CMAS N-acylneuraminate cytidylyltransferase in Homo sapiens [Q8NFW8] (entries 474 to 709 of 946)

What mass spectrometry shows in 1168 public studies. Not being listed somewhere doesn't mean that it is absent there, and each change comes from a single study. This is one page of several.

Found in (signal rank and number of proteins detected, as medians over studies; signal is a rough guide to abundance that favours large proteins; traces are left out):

- SH-SY5Y cells — no. 2600 of 7500 (12 studies, middle half 1800 to 3000)
- PC-3 and PC-3M cells — no. 1500 of 2600 (1 study)
- MOLT-4 cells — no. 2300 of 6100 (1 study)
- lymph node — no. 1300 of 2000 (1 study)
- bone marrow mesenchymal stem cells — no. 2200 of 5500 (2 studies, 1800 to 2600)
- lung microvascular endothelial cells — no. 2000 of 4600 (1 study)
- aortic endothelial cells — no. 2300 of 6100 (2 studies, 2100 to 2500)
- CA1 region of hippocampus — no. 2200 of 5300 (1 study)
- CHME3 cells — no. 1800 of 3800 (1 study)
- jejunal enteroids — no. 2400 of 6700 (1 study)
- LS174T cells — no. 2100 of 4700 (2 studies, 1200 to 2900)
- HEK293T cells — no. 2300 of 5700 (37 studies, middle half 1900 to 2700)
- LM2 cells — no. 2600 of 7400 (1 study)
- trophoblast stem cells — no. 2200 of 5200 (2 studies, 2000 to 2300)
- tonsil — no. 2100 of 5000 (1 study)
- amniotic fluid cells — no. 1600 of 2700 (1 study)
- NALM-6 cells — no. 2700 of 8100 (1 study)
- MM.1S cells — no. 2300 of 5900 (7 studies, 1400 to 3500)
- RD cells (Homo sapiens with Enterovirus A71) — no. 1500 of 2600 (1 study)
- ACHN cells — no. 1800 of 3400 (1 study)
- AsPC-1 cells — no. 1900 of 4000 (3 studies, 1700 to 2300)
- thymus — no. 1700 of 3100 (1 study)
- right atrial appendage — no. 1900 of 3900 (1 study)
- Hep3B2.1-7 cells — no. 2500 of 6600 (1 study)
- iPS cells — no. 1900 of 3800 (4 studies, 1700 to 2100)
- glioblastoma stem cells — no. 1800 of 3400 (1 study)
- NBL-S cells — no. 1900 of 3900 (1 study)
- KARPAS-45 cells — no. 1800 of 3400 (1 study)
- OVCAR-8 cells — no. 2500 of 6600 (1 study)
- HPNE cells — no. 2200 of 4900 (1 study)
- kidney cortex — no. 2100 of 4600 (2 studies, 2000 to 2200)
- skin-derived mast cells — no. 2000 of 4100 (1 study)
- CCRF-CEM cells — no. 1900 of 3600 (1 study)
- VL-17A cells — no. 2400 of 6100 (1 study)
- T24 cells — no. 2400 of 5700 (3 studies, 1900 to 2800)
- lung tumor — no. 2100 of 4700 (5 studies, 1000 to 3200)
- A673 cells — no. 2400 of 5900 (2 studies, 1700 to 3100)
- imBMEP-A cells — no. 1800 of 3500 (1 study)
- myoblasts (Homo sapiens with Zika virus) — no. 1800 of 3300 (1 study)
- interventricular septum — no. 2300 of 5400 (1 study)
- carotid artery — no. 1500 of 2200 (1 study)
- iPSC-derived astrocytes (Homo sapiens with JC polyomavirus) — no. 2700 of 7600 (1 study)
- HUVEC-CS cells — no. 2400 of 5900 (1 study)
- bone marrow leukemic blasts — no. 1500 of 2200 (1 study)
- pelvis — no. 2300 of 5400 (1 study)
- CHLA-266 cells — no. 1600 of 2700 (1 study)
- coronary artery endothelial cells — no. 2000 of 3900 (4 studies, 1400 to 2400)
- myoblasts — no. 1800 of 3400 (1 study)
- RS4;11 cells — no. 2400 of 5800 (1 study)
- dental pulp stem cells — no. 2100 of 4400 (1 study)
- bone marrow mesenchymal stromal cells — no. 2200 of 4800 (2 studies, 1700 to 2700)
- keratinocytes — no. 2000 of 4100 (6 studies, 1900 to 2800)
- heart — no. 2100 of 4200 (3 studies, 1100 to 2300)
- T-REx-293 cells — no. 2700 of 7100 (2 studies, 1800 to 3600)
- H1299 cells — no. 2700 of 7300 (3 studies, 1800 to 2900)
- LGG275 astrocytoma cells — no. 2300 of 5300 (1 study)
- SK-N-BE(2) cells (Homo sapiens with Human alphaherpesvirus 3) — no. 2400 of 5600 (1 study)
- QH cells — no. 1900 of 3500 (1 study)
- HFF-1 cells (Homo sapiens with Human betaherpesvirus 5) — no. 2300 of 5100 (1 study)
- Huh7 cells (Homo sapiens with SARS coronavirus) — no. 2600 of 6500 (1 study)
- Ramos cells — no. 2400 of 5500 (4 studies, 2300 to 2900)
- AC16 cells — no. 2600 of 6500 (2 studies, 2000 to 3200)
- RH36 cells — no. 2100 of 4300 (1 study)
- EGI-1 cells — no. 2500 of 5800 (1 study)
- HFFF-TERT fibroblasts — no. 2700 of 6900 (2 studies, 2500 to 2800)
- iPSC-derived astrocytes — no. 2700 of 6800 (4 studies, 1400 to 3300)
- HFFF-TERT fibroblasts (Homo sapiens with Vaccinia virus) — no. 2700 of 6900 (2 studies, 2500 to 3000)
- kidney organoids — no. 2000 of 3800 (2 studies, 1900 to 2100)
- ML-2 cells — no. 2500 of 5800 (1 study)
- HPAF-II cells — no. 1700 of 2700 (3 studies, 1100 to 2000)
- NCI-H929 cells — no. 3000 of 8500 (1 study)
- AMO-1 cells — no. 2100 of 3900 (2 studies, 1700 to 2400)
- HPB-ALL cells — no. 1900 of 3200 (1 study)
- VM-Cub-1 cells — no. 1600 of 2400 (1 study)
- HGEK-16 gingival keratinocytes (Homo sapiens with Aggregatibacter aphrophilus) — no. 1900 of 3300 (1 study)
- skeletal muscle — no. 2000 of 3500 (4 studies, 1200 to 2800)
- iPSC-derived macrophages — no. 2400 of 5300 (3 studies, 1700 to 3400)
- HCT116 cells — no. 2500 of 6000 (24 studies, middle half 2300 to 3000)
- BT-474 cells — no. 2500 of 5800 (4 studies, 2400 to 3800)
- SUP-T1 cells — no. 1700 of 2700 (2 studies, 1400 to 2000)
- honeycomb cyst airway — no. 2000 of 3500 (1 study)
- SW1710 cells — no. 1700 of 2500 (1 study)
- iPSC-derived podocytes — no. 1900 of 3400 (1 study)
- UPMM2 cells — no. 1800 of 3000 (1 study)
- glioma stem cells — no. 2800 of 7000 (3 studies, 1300 to 3100)
- dermal lymphatic endothelial cells — no. 2300 of 4600 (1 study)
- meninges — no. 1600 of 2400 (1 study)
- endometrium — no. 2100 of 4000 (1 study)
- MDA-MB-415 cells — no. 2100 of 4000 (1 study)
- SNU-387 cells — no. 2700 of 6300 (2 studies, 2600 to 2700)
- cardiac fibroblasts — no. 1900 of 3200 (2 studies, 1600 to 2200)
- monocytes — no. 1800 of 3000 (1 study)
- NIH:OVCAR-3 cells — no. 2400 of 4900 (1 study)
- HFFF-TERT fibroblasts (Homo sapiens with human cytomegalovirus) — no. 2600 of 5800 (1 study)
- RPMI-8226 cells — no. 2600 of 6200 (2 studies, 2300 to 3000)
- SGBS preadipocytes — no. 1700 of 2600 (1 study)
- carotid atherosclerotic plaque — no. 2200 of 4400 (1 study)
- Caki-2 cells — no. 1900 of 3300 (1 study)
- hematopoietic stem cells — no. 2000 of 3500 (1 study)
- SK-HEP-1 cells — no. 2000 of 3600 (1 study)
- monocyte-derived mature dendritic cells — no. 2100 of 3900 (1 study)
- pelvis bone marrow — no. 2500 of 5500 (1 study)
- HGEK-16 gingival keratinocytes (Homo sapiens with Aggregatibacter actinomycetemcomitans) — no. 2000 of 3300 (1 study)
- HSB-2 cells — no. 2000 of 3300 (1 study)
- tumor pericytes — no. 2500 of 5600 (1 study)
- left ventricle — no. 2700 of 6200 (3 studies, 2100 to 3000)
- OE33 cells — no. 2300 of 4600 (2 studies, 2200 to 2500)
- exocrine pancreas parenchyma — no. 1700 of 2500 (1 study)
- HGEK-16 gingival keratinocytes (Homo sapiens with Aggregatibacter aphrophilus with Aggregatibacter actinomycetemcomitans) — no. 2000 of 3300 (1 study)
- fibroblasts — no. 2600 of 5700 (6 studies, 1500 to 3500)
- MOLM-13 cells — no. 3000 of 7600 (2 studies, 2900 to 3100)
- PL-21 cells — no. 2600 of 5700 (1 study)
- BJ fibroblasts — no. 1700 of 2500 (1 study)
- macrophages — no. 2100 of 3600 (2 studies, 2000 to 2200)
- dermal microvascular endothelial cells — no. 2800 of 6700 (2 studies, 1700 to 3900)
- hESC-derived organoids — no. 2900 of 7200 (1 study)
- dermal fibroblasts — no. 2700 of 5800 (6 studies, 1400 to 4000)
- N/TERT keratinocytes — no. 2400 of 4700 (1 study)
- myotubes — no. 2100 of 3700 (2 studies, 1500 to 2800)
- SNU-423 cells — no. 2900 of 6600 (1 study)
- HBEC3-KT cells — no. 2400 of 4600 (1 study)
- HSMM-C3 cells — no. 2300 of 4100 (1 study)
- mature monocyte-derived dendritic cells — no. 2200 of 3800 (1 study)
- SK-BR-3 cells — no. 2600 of 5600 (1 study)
- HGEK-16 gingival keratinocytes — no. 2000 of 3100 (1 study)
- U251 cells — no. 2900 of 6600 (2 studies, 2500 to 3300)
- heart left ventricle — no. 2600 of 5500 (3 studies, 2100 to 3100)
- blood neutrophils — no. 2300 of 4100 (5 studies, 1800 to 2600)
- UPMM3 cells — no. 2000 of 3200 (1 study)
- mammary epithelial and breast cancer cell lines — no. 2300 of 4300 (1 study)
- bone marrow mesenchymal progenitor cells — no. 2100 of 3500 (1 study)
- HMC3 cells — no. 3200 of 8100 (2 studies)
- iPSC-derived cardiomyocyte differentiation culture — no. 2400 of 4400 (1 study)
- synovial fibroblasts — no. 2800 of 6000 (1 study)
- skin fibroblasts — no. 2400 of 4400 (5 studies, 2000 to 5300)
- UPMD2 cells — no. 2000 of 3200 (1 study)
- neutrophils — no. 2000 of 3100 (4 studies, 1300 to 2600)
- A549-ACE2 cells — no. 2700 of 5700 (3 studies, 1500 to 3000)
- femoral artery — no. 2200 of 3600 (1 study)
- SUM159PT cells — no. 2700 of 5600 (5 studies, 2100 to 3600)
- AC16 cells (Homo sapiens with Severe acute respiratory syndrome coronavirus 2) — no. 2400 of 4400 (1 study)
- circulating osteoprogenitor cells — no. 1900 of 2900 (1 study)
- neuroepithelial stem cells — no. 2100 of 3200 (1 study)
- bladder cancer cell lines — no. 2500 of 4900 (1 study)
- BEAS-2B cells — no. 2600 of 5200 (2 studies, 1700 to 3600)
- ECRF24 cells — no. 2100 of 3300 (1 study)
- melanoma tumor — no. 1900 of 2700 (1 study)
- HK-2 cells (Homo sapiens with Severe acute respiratory syndrome coronavirus 2) — no. 2400 of 4300 (1 study)
- low-density neutrophils — no. 2000 of 3100 (1 study)
- C3A cells — no. 2100 of 3400 (1 study)
- pancreatic cancer cells — no. 2900 of 6300 (3 studies, 1900 to 3100)
- RPTEC/TERT1 cells — no. 2300 of 4000 (1 study)
- RCC4 cells — no. 2900 of 6300 (1 study)
- pancreatic stellate cells — no. 2400 of 4200 (1 study)
- frontal lobe — no. 2000 of 3000 (1 study)
- brain microvascular endothelial cells — no. 2600 of 5100 (4 studies, 2500 to 2900)
- skull bone marrow — no. 2400 of 4300 (1 study)
- MCF7-TR cells — no. 2100 of 3100 (1 study)
- adipose-derived stem cells — no. 2100 of 3100 (1 study)
- SIG-M5 cells — no. 2800 of 5800 (1 study)
- JSQ-3 cells — no. 2100 of 3300 (1 study)
- SK-N-BE(2)-C cells — no. 2600 of 4700 (1 study)
- A549-ACE2 cells (Homo sapiens with Severe acute respiratory syndrome coronavirus 2) — no. 2800 of 5700 (3 studies, 1500 to 3000)
- HCC1937 cells — no. 2400 of 4100 (1 study)
- monocyte-derived mature dendritic cells (Homo sapiens with Human alphaherpesvirus 1) — no. 2400 of 3900 (1 study)
- embryoid bodies — no. 3200 of 7200 (1 study)
- activated CD4+ T cells — no. 2200 of 3400 (1 study)
- CuFi-5 cells — no. 2300 of 3700 (1 study)
- colon cancer cells — no. 3000 of 6100 (1 study)
- A549-ACE2 cells (Homo sapiens with Severe acute respiratory syndrome-related coronavirus) — no. 2900 of 5700 (1 study)
- subcutaneous adipose tissue — no. 2600 of 4800 (2 studies, 2200 to 3000)
- SEM cells — no. 3400 of 8100 (1 study)
- OMM2.5 cells — no. 2200 of 3400 (1 study)
- MV4-11 cells — no. 3200 of 7000 (4 studies, 2400 to 4100)
- ME-1 cells — no. 2900 of 5800 (1 study)
- KBM-7 cells — no. 3400 of 7500 (1 study)
- germinal vesicle oocytes — no. 3000 of 6000 (1 study)
- OE19 cells — no. 2200 of 3200 (1 study)
- PNT1A cells — no. 2900 of 5300 (1 study)
- pluripotent stem cells — no. 3000 of 5600 (1 study)
- aortic valve — no. 2400 of 3800 (1 study)
- hepatocyte-like cells — no. 2300 of 3300 (1 study)
- MUTZ-3 cells — no. 2600 of 4200 (1 study)
- Huh7 xenograft tumor (Homo sapiens with Mus musculus) — no. 2600 of 4400 (1 study)
- OVSAHO cells — no. 2800 of 5000 (1 study)
- HL-60 cells — no. 3000 of 5700 (3 studies, 2600 to 3300)
- H4 neuroglioma cells — no. 2400 of 3500 (1 study)
- A431/CCKBR cells — no. 2400 of 3500 (1 study)
- ERα-CALUX cells — no. 2800 of 4700 (1 study)
- DU145 cells — no. 3200 of 6200 (2 studies, 3100 to 3300)
- Panc-1 cells — no. 3500 of 7200 (4 studies, 2900 to 4000)
- MelJuSo cells — no. 3000 of 5000 (2 studies, 1900 to 4000)
- foreskin fibroblasts — no. 3600 of 7200 (1 study)
- HepAD38 cells — no. 2800 of 4400 (1 study)
- Kasumi-1 cells — no. 2800 of 4500 (3 studies, 2400 to 2900)
- OCI-AML2 cells — no. 3300 of 6100 (1 study)
- VCaP cells — no. 3400 of 6300 (2 studies, 2800 to 4000)
- fibroblasts (Homo sapiens with Murine respirovirus) — no. 3700 of 7300 (1 study)
- HEK293T cells (Homo sapiens with Severe acute respiratory syndrome coronavirus 2) — no. 3100 of 5200 (1 study)
- Burkitt lymphoma tumor — no. 3000 of 4900 (1 study)
- HAP1 cells — no. 3700 of 7100 (9 studies, middle half 3100 to 3800)
- A2780 cells — no. 3800 of 7300 (3 studies, 3400 to 4400)
- cultured adipocytes — no. 3400 of 6000 (1 study)
- HD-MB03 cells — no. 2900 of 4300 (2 studies, 2300 to 3500)
- CaOV3 cells — no. 3200 of 5000 (1 study)
- A1847 cells — no. 3000 of 4400 (1 study)
- iPSC-derived myoblasts — no. 3500 of 5700 (1 study)
- HCT-15 cells — no. 3500 of 5400 (1 study)
- gingival fibroblasts (Homo sapiens with Human alphaherpesvirus 1) — no. 3500 of 5200 (1 study)
- Mono-Mac-6 cells — no. 3700 of 6000 (1 study)
- OCI-AML5 cells — no. 3700 of 5900 (1 study)
- OCI-AML3 cells — no. 3800 of 6000 (1 study)
- SD-1 cells — no. 4000 of 5700 (1 study)
- KG-1a cells — no. 4100 of 6000 (1 study)
- trophectoderm-like cells — no. 5100 of 8600 (1 study)

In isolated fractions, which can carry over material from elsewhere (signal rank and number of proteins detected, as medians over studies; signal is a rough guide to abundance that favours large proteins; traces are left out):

- HEK293 cells, nucleus — no. 220 of 1200 (1 study)
- RPE1 cells, chromatin — no. 520 of 4600 (1 study)
- Huh7 cells, nucleus — no. 500 of 4200 (1 study)
- iPSC-derived cortical neurons, insoluble fraction — no. 460 of 3200 (1 study)
- HEK293 cells, chromatin — no. 580 of 4500 (1 study)
- cerebral cortex, sarkosyl-insoluble fraction — no. 430 of 1800 (1 study)
- HEK293 cells, nucleoplasm — no. 630 of 4000 (1 study)
- engineered vascular tissue, ECM-enriched extract (guanidine) — no. 930 of 7800 (1 study)
- pancreatic cancer cell lines, culture medium — no. 700 of 4100 (1 study)
- cerebral cortex, microvessels — no. 870 of 6100 (1 study)
- Jurkat cells, nucleus — no. 500 of 1900 (1 study)
- MHCC97L cells, extracellular vesicles — no. 440 of 1500 (1 study)
- HAP1 cells, nucleus — no. 560 of 2400 (1 study)
- frontal cortex, sarkosyl-insoluble fraction — no. 540 of 2100 (1 study)
- HCT116 cells, nucleus — no. 830 of 4700 (1 study)
- SU-DHL-5 cells, chromatin — no. 720 of 3400 (1 study)
- K562 cells, lysosomes — no. 800 of 3700 (1 study)
- BEAS-2B cells, nucleus — no. 800 of 3600 (1 study)
- HEK293 cells, Sarkosyl-soluble fraction — no. 800 of 3300 (1 study)
- liver, low-speed pellet — no. 830 of 3600 (1 study)
- HEK293F cells, nucleus — no. 1000 of 5100 (1 study)